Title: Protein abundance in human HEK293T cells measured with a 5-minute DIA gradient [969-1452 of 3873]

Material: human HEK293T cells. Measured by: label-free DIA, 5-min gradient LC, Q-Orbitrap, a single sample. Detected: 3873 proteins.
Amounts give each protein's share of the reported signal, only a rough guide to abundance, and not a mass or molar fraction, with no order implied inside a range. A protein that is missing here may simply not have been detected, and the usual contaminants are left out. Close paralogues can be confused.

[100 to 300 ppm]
gene name,name
ABCF2,ATP-binding cassette sub-family F member 2
ACACA,Acetyl-CoA carboxylase 1
ACAD9,"Complex I assembly factor ACAD9, mitochondrial"
ACADVL,"Very long-chain specific acyl-CoA dehydrogenase, mitochondrial"
ACO1,Cytoplasmic aconitate hydratase
ACOT9,"Acyl-coenzyme A thioesterase 9, mitochondrial"
ACP2,Lysosomal acid phosphatase
ACTR3,Actin-related protein 3
ACYP1,Acylphosphatase-1
ADK,Adenosine kinase
AFDN,Afadin
AFG2A,ATPase family gene 2 protein homolog A
AGL,Glycogen debranching enzyme
AHCYL1,S-adenosylhomocysteine hydrolase-like protein 1
ALDH16A1,Aldehyde dehydrogenase family 16 member A1
ALDH1A2,Retinal dehydrogenase 2
ALDH3A2,Aldehyde dehydrogenase family 3 member A2
ALDH6A1,"Methylmalonate-semialdehyde/malonate-semialdehyde dehydrogenase [acylating], mitochondrial"
ALG5,Dolichyl-phosphate beta-glucosyltransferase
ANKFY1,Rabankyrin-5
AP2A1,AP-2 complex subunit alpha-1
AP3D1,AP-3 complex subunit delta-1
ARFIP2,Arfaptin-2
ARHGAP1,Rho GTPase-activating protein 1
ARHGAP17,Rho GTPase-activating protein 17
ARHGEF1,Rho guanine nucleotide exchange factor 1
ARID3B,AT-rich interactive domain-containing protein 3B
ARL13B,ADP-ribosylation factor-like protein 13B
ARL3,ADP-ribosylation factor-like protein 3
ARPC2,Actin-related protein 2/3 complex subunit 2
ARPC5,Actin-related protein 2/3 complex subunit 5
ASH2L,Set1/Ash2 histone methyltransferase complex subunit ASH2
ASPSCR1,Tether containing UBX domain for GLUT4
ATAD1,Outer mitochondrial transmembrane helix translocase
ATP1B1,Sodium/potassium-transporting ATPase subunit beta-1
ATP6V1A,V-type proton ATPase catalytic subunit A
ATXN2,Ataxin-2
AUH,"Methylglutaconyl-CoA hydratase, mitochondrial"
BAG2,BAG family molecular chaperone regulator 2
BAG3,BAG family molecular chaperone regulator 3
BAX,Apoptosis regulator BAX
BCAS2,Pre-mRNA-splicing factor SPF27
BCAT1,"Branched-chain-amino-acid aminotransferase, cytosolic"
BDH2,Dehydrogenase/reductase SDR family member 6
BPGM,Bisphosphoglycerate mutase
BRD2,Bromodomain-containing protein 2
BRD4,Bromodomain-containing protein 4
BROX,BRO1 domain-containing protein BROX
BTF3L4,Transcription factor BTF3 homolog 4
CALD1,Caldesmon
CAND2,Cullin-associated NEDD8-dissociated protein 2
CAP1,Adenylyl cyclase-associated protein 1
CAPN1,Calpain-1 catalytic subunit
CBS,Cystathionine beta-synthase
CCDC124,Coiled-coil domain-containing protein 124
CCDC22,Coiled-coil domain-containing protein 22
CDC16,Cell division cycle protein 16 homolog
CDK12,Cyclin-dependent kinase 12
CDK4,Cyclin-dependent kinase 4
CELF1,CUGBP Elav-like family member 1
CHD1L,Chromodomain-helicase-DNA-binding protein 1-like
CHORDC1,Cysteine and histidine-rich domain-containing protein 1
CLASP2,CLIP-associating protein 2
CLCN7,H(+)/Cl(-) exchange transporter 7
CLIC4,Chloride intracellular channel protein 4
CLN6,Ceroid-lipofuscinosis neuronal protein 6
CLPB,Mitochondrial disaggregase
CNBP,CCHC-type zinc finger nucleic acid binding protein
CNDP2,Cytosolic non-specific dipeptidase
CNN3,Calponin-3
CNOT1,CCR4-NOT transcription complex subunit 1
CNP,"2',3'-cyclic-nucleotide 3'-phosphodiesterase"
COPE,Coatomer subunit epsilon
COPS3,COP9 signalosome complex subunit 3
COX4I1,"Cytochrome c oxidase subunit 4 isoform 1, mitochondrial"
CRK,Adapter molecule crk
CSTF3,Cleavage stimulation factor subunit 3
CTNNA1,Catenin alpha-1
CTNNB1,Catenin beta-1
CTSB,Cathepsin B
CTSD,Cathepsin D
CTSL,Procathepsin L
CUL5,Cullin-5
DBNL,Drebrin-like protein
DCTN1,Dynactin subunit 1
DCTN4,Dynactin subunit 4
DDI2,Protein DDI1 homolog 2
DDRGK1,DDRGK domain-containing protein 1
DDX27,Probable ATP-dependent RNA helicase DDX27
DDX42,ATP-dependent RNA helicase DDX42
DERL1,Derlin-1
DFFA,DNA fragmentation factor subunit alpha
DHX16,Pre-mRNA-splicing factor ATP-dependent RNA helicase DHX16
DHX30,ATP-dependent RNA helicase DHX30
DLST,"Dihydrolipoyllysine-residue succinyltransferase component of 2-oxoglutarate dehydrogenase complex, mitochondrial"
DNAAF5,Dynein axonemal assembly factor 5
DNAJB11,DnaJ homolog subfamily B member 11
DNAJB6,DnaJ homolog subfamily B member 6
DNAJC11,DnaJ homolog subfamily C member 11
DNAJC3,DnaJ homolog subfamily C member 3
DNM1L,Dynamin-1-like protein
DNM2,Dynamin-2
DNMT1,DNA (cytosine-5)-methyltransferase 1
DNPEP,Aspartyl aminopeptidase
DPYSL2,Dihydropyrimidinase-related protein 2
DUSP3,Dual specificity protein phosphatase 3
ECPAS,Proteasome adapter and scaffold protein ECM29
EDC3,Enhancer of mRNA-decapping protein 3
EEA1,Early endosome antigen 1
EIF2A,Eukaryotic translation initiation factor 2A
EIF2D,Eukaryotic translation initiation factor 2D
EIF3G,Eukaryotic translation initiation factor 3 subunit G
EIF3H,Eukaryotic translation initiation factor 3 subunit H
EIF3I,Eukaryotic translation initiation factor 3 subunit I
EIF3L,Eukaryotic translation initiation factor 3 subunit L
EIF3M,Eukaryotic translation initiation factor 3 subunit M
EIF4E2,Eukaryotic translation initiation factor 4E type 2
EMC1,ER membrane protein complex subunit 1
EMC2,ER membrane protein complex subunit 2
ENO2,Gamma-enolase
EPB41L2,Band 4.1-like protein 2
EPB41L3,Band 4.1-like protein 3
ERI3,ERI1 exoribonuclease 3
ERMP1,Endoplasmic reticulum metallopeptidase 1
ERO1A,ERO1-like protein alpha
ESYT1,Extended synaptotagmin-1
EXOC1,Exocyst complex component 1
EXOC2,Exocyst complex component 2
EXOSC1,Exosome complex component CSL4
EXOSC9,Exosome complex component RRP45
EZR,Ezrin
FAF2,FAS-associated factor 2
FAHD1,"Oxaloacetate tautomerase FAHD1, mitochondrial"
FAM76A,Protein FAM76A
FANCI,Fanconi anemia group I protein
FARP1,"FERM, ARHGEF and pleckstrin domain-containing protein 1"
FDXR,"NADPH:adrenodoxin oxidoreductase, mitochondrial"
FECH,"Ferrochelatase, mitochondrial"
FEN1,Flap endonuclease 1
FERMT2,Fermitin family homolog 2
FIP1L1,Pre-mRNA 3'-end-processing factor FIP1
FIS1,Mitochondrial fission 1 protein
FLOT1,Flotillin-1
FLOT2,Flotillin-2
FTSJ3,pre-rRNA 2'-O-ribose RNA methyltransferase FTSJ3
G3BP2,Ras GTPase-activating protein-binding protein 2
GALNT2,Polypeptide N-acetylgalactosaminyltransferase 2
GATAD2B,Transcriptional repressor p66-beta
GFPT1,Glutamine--fructose-6-phosphate aminotransferase [isomerizing] 1
GGCT,Gamma-glutamylcyclotransferase
GINS2,DNA replication complex GINS protein PSF2
GK,Glycerol kinase
GMPS,GMP synthase [glutamine-hydrolyzing]
GNA11,Guanine nucleotide-binding protein subunit alpha-11
GOT1,"Aspartate aminotransferase, cytoplasmic"
GPD1L,Glycerol-3-phosphate dehydrogenase 1-like protein
GPD2,"Glycerol-3-phosphate dehydrogenase, mitochondrial"
GRWD1,Glutamate-rich WD repeat-containing protein 1
GSTM3,Glutathione S-transferase Mu 3
GYG1,Glycogenin-1
HDAC1,Histone deacetylase 1
HGH1,Protein HGH1 homolog
HIBCH,"3-hydroxyisobutyryl-CoA hydrolase, mitochondrial"
HK1,Hexokinase-1
HLA-C,"HLA class I histocompatibility antigen, C alpha chain"
HM13,Signal peptide peptidase
HMGCL,"Hydroxymethylglutaryl-CoA lyase, mitochondrial"
HMOX1,Heme oxygenase 1
HNRNPF,Heterogeneous nuclear ribonucleoprotein F
HNRNPLL,Heterogeneous nuclear ribonucleoprotein L-like
HNRNPUL2,Heterogeneous nuclear ribonucleoprotein U-like protein 2
HSDL2,Hydroxysteroid dehydrogenase-like protein 2
HSPBP1,Hsp70-binding protein 1
HTRA2,"Serine protease HTRA2, mitochondrial"
IAH1,Isoamyl acetate-hydrolyzing esterase 1 homolog
IDH1,Isocitrate dehydrogenase [NADP] cytoplasmic
IDI1,Isopentenyl-diphosphate Delta-isomerase 1
IGF2R,Cation-independent mannose-6-phosphate receptor
IQGAP2,Ras GTPase-activating-like protein IQGAP2
IVD,"Isovaleryl-CoA dehydrogenase, mitochondrial"
JUP,Junction plakoglobin
KDM5C,Lysine-specific demethylase 5C
KGD4,Alpha-ketoglutarate dehydrogenase component 4
KHDRBS1,"KH domain-containing, RNA-binding, signal transduction-associated protein 1"
KIF11,Kinesin-like protein KIF11
KIF22,Kinesin-like protein KIF22
KIF23,Kinesin-like protein KIF23
KIN,DNA/RNA-binding protein KIN17
KLC1,Kinesin light chain 1
KTI12,Protein KTI12 homolog
KTN1,Kinectin
KYAT3,Kynurenine--oxoglutarate transaminase 3
LANCL1,Glutathione S-transferase LANCL1
LBR,Delta(14)-sterol reductase LBR
LETM1,Mitochondrial proton/calcium exchanger protein
LIG1,DNA ligase 1
LIG3,DNA ligase 3
LIN28B,Protein lin-28 homolog B
LIN7C,Protein lin-7 homolog C
LLGL1,Lethal(2) giant larvae protein homolog 1
LLPH,Protein LLP homolog
LMAN2L,VIP36-like protein
LRBA,Lipopolysaccharide-responsive and beige-like anchor protein
LUC7L3,Luc7-like protein 3
LYAR,Cell growth-regulating nucleolar protein
LYPLA1,Acyl-protein thioesterase 1
LYPLA2,Acyl-protein thioesterase 2
MAGOH/MAGOHB,Protein mago nashi homolog
MAP1B,Microtubule-associated protein 1B
MAT2B,Methionine adenosyltransferase 2 subunit beta
MCRIP1,Mapk-regulated corepressor-interacting protein 1
METAP1,Methionine aminopeptidase 1
MGST1,Microsomal glutathione S-transferase 1
MINDY3,Ubiquitin carboxyl-terminal hydrolase MINDY-3
MMS19,MMS19 nucleotide excision repair protein homolog
MPI,Mannose-6-phosphate isomerase
MPST,3-mercaptopyruvate sulfurtransferase
MRI1,Methylthioribose-1-phosphate isomerase
MRM3,"rRNA methyltransferase 3, mitochondrial"
MRPL16,Large ribosomal subunit protein uL16m
MRPL22,Large ribosomal subunit protein uL22m
MRPL39,Large ribosomal subunit protein mL39
MRPL46,Large ribosomal subunit protein mL46
MRPS22,Small ribosomal subunit protein mS22
MRPS23,Small ribosomal subunit protein mS23
MRPS30,Large ribosomal subunit protein mL65
MRPS6,Small ribosomal subunit protein bS6m
MRPS9,Small ribosomal subunit protein uS9m
MRTO4,mRNA turnover protein 4 homolog
MSN,Moesin
MTDH,Protein LYRIC
MTHFD1L,"Monofunctional C1-tetrahydrofolate synthase, mitochondrial"
MYG1,MYG1 exonuclease
MYO9B,Unconventional myosin-IXb
NAA10,N-alpha-acetyltransferase 10
NCAPD2,Condensin complex subunit 1
NCAPD3,Condensin-2 complex subunit D3
NCBP1,Nuclear cap-binding protein subunit 1
NCL,Nucleolin
NDUFA11,NADH dehydrogenase [ubiquinone] 1 alpha subcomplex subunit 11
NDUFA9,"NADH dehydrogenase [ubiquinone] 1 alpha subcomplex subunit 9, mitochondrial"
NDUFB9,NADH dehydrogenase [ubiquinone] 1 beta subcomplex subunit 9
NDUFS6,"NADH dehydrogenase [ubiquinone] iron-sulfur protein 6, mitochondrial"
NDUFS7,"NADH dehydrogenase [ubiquinone] iron-sulfur protein 7, mitochondrial"
NEK9,Serine/threonine-protein kinase Nek9
NELFA,Negative elongation factor A
NELFB,Negative elongation factor B
NHERF2,Na(+)/H(+) exchange regulatory cofactor NHE-RF2
NIFK,MKI67 FHA domain-interacting nucleolar phosphoprotein
NIPSNAP1,Protein NipSnap homolog 1
NIPSNAP3A,Protein NipSnap homolog 3A
NOC4L,Nucleolar complex protein 4 homolog
NOL11,Nucleolar protein 11
NOMO3/NOMO1/NOMO2,BOS complex subunit NOMO3
NOP2,28S rRNA (cytosine(4447)-C(5))-methyltransferase
NPC1,NPC intracellular cholesterol transporter 1
NSF,Vesicle-fusing ATPase
NT5C3B,7-methylguanosine phosphate-specific 5'-nucleotidase
NUCB2,Nucleobindin-2
NUDT21,Cleavage and polyadenylation specificity factor subunit 5
NUDT5,ADP-sugar pyrophosphatase
NUMA1,Nuclear mitotic apparatus protein 1
NUP107,Nuclear pore complex protein Nup107
NUP133,Nuclear pore complex protein Nup133
NUP153,Nuclear pore complex protein Nup153
NUP205,Nuclear pore complex protein Nup205
NUP50,Nuclear pore complex protein Nup50
NUP54,Nucleoporin p54
NUP62,Nuclear pore glycoprotein p62
NUP98,Nuclear pore complex protein Nup98-Nup96
NUSAP1,Nucleolar and spindle-associated protein 1
NVL,Nuclear valosin-containing protein-like
OGDH,2-oxoglutarate dehydrogenase complex component E1
ORC4,Origin recognition complex subunit 4
OXA1L,Mitochondrial inner membrane protein OXA1L
PAF1,RNA polymerase II-associated factor 1 homolog
PAFAH1B3,Platelet-activating factor acetylhydrolase IB subunit alpha1
PALS2,Protein PALS2
PAPSS1,Bifunctional 3'-phosphoadenosine 5'-phosphosulfate synthase 1
PAPSS2,Bifunctional 3'-phosphoadenosine 5'-phosphosulfate synthase 2
PCID2,PCI domain-containing protein 2
PDCD10,Programmed cell death protein 10
PDLIM1,PDZ and LIM domain protein 1
PDLIM7,PDZ and LIM domain protein 7
PDPR,"Pyruvate dehydrogenase phosphatase regulatory subunit, mitochondrial"
PDXP,Chronophin
PEPD,Xaa-Pro dipeptidase
PFKL,"ATP-dependent 6-phosphofructokinase, liver type"
PGP,Glycerol-3-phosphate phosphatase
PHPT1,14 kDa phosphohistidine phosphatase
PI4KA,Phosphatidylinositol 4-kinase alpha
PIH1D1,PIH1 domain-containing protein 1
PITRM1,"Presequence protease, mitochondrial"
PKN2,Serine/threonine-protein kinase N2
PLIN3,Perilipin-3
PLK1,Serine/threonine-protein kinase PLK1
PNO1,RNA-binding protein PNO1
POGZ,Pogo transposable element with ZNF domain
POLDIP2,Polymerase delta-interacting protein 2
POLE2,DNA polymerase epsilon subunit 2
POLR1D,DNA-directed RNA polymerases I and III subunit RPAC2
POLR1G,DNA-directed RNA polymerase I subunit RPA34
POLR2A,DNA-directed RNA polymerase II subunit RPB1
POLR2B,DNA-directed RNA polymerase II subunit RPB2
POR,NADPH--cytochrome P450 reductase
PPA2,"Inorganic pyrophosphatase 2, mitochondrial"
PPFIA1,Liprin-alpha-1
PPIE,Peptidyl-prolyl cis-trans isomerase E
PPME1,Protein phosphatase methylesterase 1
PPP1R7,Protein phosphatase 1 regulatory subunit 7
PPP2R1B,Serine/threonine-protein phosphatase 2A 65 kDa regulatory subunit A beta isoform
PPP2R5C,Serine/threonine-protein phosphatase 2A 56 kDa regulatory subunit gamma isoform
PPP4C,Serine/threonine-protein phosphatase 4 catalytic subunit
PPP5C,Serine/threonine-protein phosphatase 5
PPP6R3,Serine/threonine-protein phosphatase 6 regulatory subunit 3
PRIM1,DNA primase small subunit
PRIM2,DNA primase large subunit
PRPF3,U4/U6 small nuclear ribonucleoprotein Prp3
PRRC2A,Protein PRRC2A
PSMA1,Proteasome subunit alpha type-1
PSMA3,Proteasome subunit alpha type-3
PSMD13,26S proteasome non-ATPase regulatory subunit 13
PSMD6,26S proteasome non-ATPase regulatory subunit 6
PSMD7,26S proteasome non-ATPase regulatory subunit 7
PSME1,Proteasome activator complex subunit 1
PSPC1,Paraspeckle component 1
PSPH,Phosphoserine phosphatase
PTCD3,Small ribosomal subunit protein mS39
PTK7,Inactive tyrosine-protein kinase 7
PTP4A1,Protein tyrosine phosphatase type IVA 1
PTPN23,Tyrosine-protein phosphatase non-receptor type 23
PTRH2,"Peptidyl-tRNA hydrolase 2, mitochondrial"
PTRHD1,Putative peptidyl-tRNA hydrolase PTRHD1
PUS1,Pseudouridylate synthase 1 homolog
PVR,Poliovirus receptor
QNG1,Queuosine 5'-phosphate N-glycosylase/hydrolase
RAB13,Ras-related protein Rab-13
RAB3GAP2,Rab3 GTPase-activating protein non-catalytic subunit
RAB4A,Ras-related protein Rab-4A
RAB6B,Ras-related protein Rab-6B
RADX,RPA-related protein RADX
RANBP2,E3 SUMO-protein ligase RanBP2
RAVER1,Ribonucleoprotein PTB-binding 1
RBBP9,Serine hydrolase RBBP9
RBM17,Splicing factor 45
RBM28,RNA-binding protein 28
RBM34,RNA-binding protein 34
RCN2,Reticulocalbin-2
RELA,Transcription factor p65
RFC3,Replication factor C subunit 3
RING1,E3 ubiquitin-protein ligase RING1
RMDN1,Regulator of microtubule dynamics protein 1
RNASEH2A,Ribonuclease H2 subunit A
RNF114,E3 ubiquitin-protein ligase RNF114
RO60,RNA-binding protein RO60
RPAP3,RNA polymerase II-associated protein 3
RPL7,Large ribosomal subunit protein uL30
RPL9,Large ribosomal subunit protein uL6
RPP38,Ribonuclease P protein subunit p38
RPP40,Ribonuclease P protein subunit p40
RPRD1A,Regulation of nuclear pre-mRNA domain-containing protein 1A
RPS27L,Ribosomal protein eS27-like
RRP1B,Ribosomal RNA processing protein 1 homolog B
RTCA,RNA 3'-terminal phosphate cyclase
RUFY1,RUN and FYVE domain-containing protein 1
S100A10,Protein S100-A10
SAMHD1,Deoxynucleoside triphosphate triphosphohydrolase SAMHD1
SAMM50,Sorting and assembly machinery component 50 homolog
SARM1,NAD(+) hydrolase SARM1
SARS2,"Serine--tRNA ligase, mitochondrial"
SCAMP4,Secretory carrier-associated membrane protein 4
SCFD1,Sec1 family domain-containing protein 1
SCRN1,Secernin-1
SDAD1,Protein SDA1 homolog
SDHC,"Succinate dehydrogenase cytochrome b560 subunit, mitochondrial"
SEC23A,Protein transport protein Sec23A
SEC23IP,SEC23-interacting protein
SEH1L,Nucleoporin SEH1
SERPINB6,Serpin B6
SF1,Splicing factor 1
SGTA,Small glutamine-rich tetratricopeptide repeat-containing protein alpha
SLC25A1,"Tricarboxylate transport protein, mitochondrial"
SLK,STE20-like serine/threonine-protein kinase
SMARCA5,SWI/SNF-related matrix-associated actin-dependent regulator of chromatin subfamily A member 5
SMARCD2,SWI/SNF-related matrix-associated actin-dependent regulator of chromatin subfamily D member 2
SMC3,Structural maintenance of chromosomes protein 3
SMC6,Structural maintenance of chromosomes protein 6
SMU1,WD40 repeat-containing protein SMU1
SNAP29,Synaptosomal-associated protein 29
SNCA,Alpha-synuclein
SNRPD1,Small nuclear ribonucleoprotein Sm D1
SNW1,SNW domain-containing protein 1
SNX5,Sorting nexin-5
SNX9,Sorting nexin-9
SOD2,"Superoxide dismutase [Mn], mitochondrial"
SON,Protein SON
SPTAN1,"Spectrin alpha chain, non-erythrocytic 1"
SPTLC1,Serine palmitoyltransferase 1
SRP72,Signal recognition particle subunit SRP72
SRPK1,SRSF protein kinase 1
SRPRA,Signal recognition particle receptor subunit alpha
SSU72,RNA polymerase II subunit A C-terminal domain phosphatase SSU72
STAG2,Cohesin subunit SA-2
STAM,Signal transducing adapter molecule 1
STEEP1,STING ER exit protein
STK26,Serine/threonine-protein kinase 26
STRAP,Serine-threonine kinase receptor-associated protein
STRN,Striatin
STUB1,E3 ubiquitin-protein ligase CHIP
STXBP2,Syntaxin-binding protein 2
SUCLA2,"Succinate--CoA ligase [ADP-forming] subunit beta, mitochondrial"
SYMPK,Symplekin
TACO1,Translational activator of cytochrome c oxidase 1
TBC1D15,TBC1 domain family member 15
TBCA,Tubulin-specific chaperone A
TBCB,Tubulin-folding cofactor B
TBCE,Tubulin-specific chaperone E
TBL3,Transducin beta-like protein 3
TCERG1,Transcription elongation regulator 1
TECR,Very-long-chain enoyl-CoA reductase
TEX10,Testis-expressed protein 10
THOC3,THO complex subunit 3
THOP1,Thimet oligopeptidase
THUMPD1,THUMP domain-containing protein 1
TMED7,Transmembrane emp24 domain-containing protein 7
TMEM160,Transmembrane protein 160
TMX2,Thioredoxin-related transmembrane protein 2
TNPO2,Transportin-2
TOM1L2,TOM1-like protein 2
TOMM70,Mitochondrial import receptor subunit TOM70
TP53BP1,TP53-binding protein 1
TPD52,Tumor protein D52
TPD52L2,Tumor protein D54
TPR,Nucleoprotein TPR
TPX2,Targeting protein for Xklp2
TRAPPC4,Trafficking protein particle complex subunit 4
TRIM25,E3 ubiquitin/ISG15 ligase TRIM25
TRIP13,Pachytene checkpoint protein 2 homolog
TRIP6,Thyroid receptor-interacting protein 6
TRMT10C,tRNA methyltransferase 10 homolog C
TSR1,Pre-rRNA-processing protein TSR1 homolog
TST,Thiosulfate sulfurtransferase
TWF2,Twinfilin-2
TXNDC5,Thioredoxin domain-containing protein 5
TXNL4A,Thioredoxin-like protein 4A
TXNRD1,"Thioredoxin reductase 1, cytoplasmic"
UAP1,UDP-N-acetylhexosamine pyrophosphorylase
UBE2O,(E3-independent) E2 ubiquitin-conjugating enzyme
UBE2S,Ubiquitin-conjugating enzyme E2 S
UBE4A,Ubiquitin conjugation factor E4 A
UBQLN2,Ubiquilin-2
UBXN7,UBX domain-containing protein 7
UGP2,UTP--glucose-1-phosphate uridylyltransferase
UMPS,Uridine 5'-monophosphate synthase
UNC45A,Protein unc-45 homolog A
UPF1,Regulator of nonsense transcripts 1
UPF3B,Regulator of nonsense transcripts 3B
UQCRC1,"Cytochrome b-c1 complex subunit 1, mitochondrial"
USO1,General vesicular transport factor p115
USP11,Ubiquitin carboxyl-terminal hydrolase 11
USP9X,Ubiquitin carboxyl-terminal hydrolase 9X
UTP15,U3 small nucleolar RNA-associated protein 15 homolog
UTP18,U3 small nucleolar RNA-associated protein 18 homolog
UTP4,U3 small nucleolar RNA-associated protein 4 homolog
VAC14,Protein VAC14 homolog
VPS35,Vacuolar protein sorting-associated protein 35
VPS4B,Vacuolar protein sorting-associated protein 4B
WARS1,"Tryptophan--tRNA ligase, cytoplasmic"
WBP11,WW domain-binding protein 11
WDHD1,WD repeat and HMG-box DNA-binding protein 1
WDR26,WD repeat-containing protein 26
WDR3,WD repeat-containing protein 3
WDR33,pre-mRNA 3' end processing protein WDR33
WDR48,WD repeat-containing protein 48
WDR82,WD repeat-containing protein 82
XPO5,Exportin-5
XPO7,Exportin-7
YARS2,"Tyrosine--tRNA ligase, mitochondrial"
YIF1A,Protein YIF1A
ZC3H11A,Zinc finger CCCH domain-containing protein 11A
ZC3H15,Zinc finger CCCH domain-containing protein 15
ZC3HAV1,Zinc finger CCCH-type antiviral protein 1
ZC3HC1,Zinc finger C3HC-type protein 1
ZW10,Centromere/kinetochore protein zw10 homolog